## GLG1, Golgi apparatus protein 1, Equus caballus [F6Z3Z4]

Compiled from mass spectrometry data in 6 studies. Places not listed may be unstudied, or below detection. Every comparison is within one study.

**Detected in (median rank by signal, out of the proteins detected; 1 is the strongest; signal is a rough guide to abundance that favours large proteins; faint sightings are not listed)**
- myofibroblasts [no. 190 of 3200 (1 study)]
- endometrium [no. 290 of 2000 (1 study)]
- superficial digital flexor tendon [no. 790 of 4600 (1 study)]
- common digital extensor tendon [no. 880 of 3800 (1 study)]
- seminal plasma [no. 380 of 550 (1 study)]
- deep digital flexor tendon [no. 1100 of 3900 (1 study)]
- articular cartilage [no. 1200 of 3000 (1 study)]
- left ventricle [no. 1600 of 4500 (1 study)]
- right ventricle [no. 1800 of 4600 (1 study)]
- left atrium [no. 1800 of 4500 (1 study)]
- right atrium [no. 2000 of 4800 (1 study)]